## ALDH16A1 – Aldehyde dehydrogenase family 16 member A1, Chlorocebus sabaeus [A0A0D9S3R2]

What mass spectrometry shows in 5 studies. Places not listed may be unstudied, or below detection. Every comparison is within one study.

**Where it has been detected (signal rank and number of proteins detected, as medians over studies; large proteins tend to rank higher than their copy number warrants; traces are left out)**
COS-7 cells; #2100 of 7900 (1 study)
Vero E6 cells (Chlorocebus sabaeus with Severe acute respiratory syndrome coronavirus 2); #1800 of 4300 (4 studies, 810 to 3000)
Vero E6 cells; #2200 of 5100 (2 studies, 1500 to 2900)